Cricetulus griseus I79_017595 Splicing factor 3B subunit 2

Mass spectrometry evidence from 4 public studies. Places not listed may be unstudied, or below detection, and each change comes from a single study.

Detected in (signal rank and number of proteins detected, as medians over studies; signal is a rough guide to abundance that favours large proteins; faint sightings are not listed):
* CHO-K1GS cells [no. 200 of 4700 (1 study)]
* CHO-K1 cells [no. 610 of 4400 (3 studies, 410 to 700)]

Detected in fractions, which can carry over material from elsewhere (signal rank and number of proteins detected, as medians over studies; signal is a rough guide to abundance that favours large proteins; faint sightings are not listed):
* CHO cells, subcellular fractions pooled [no. 780 of 4600 (1 study)]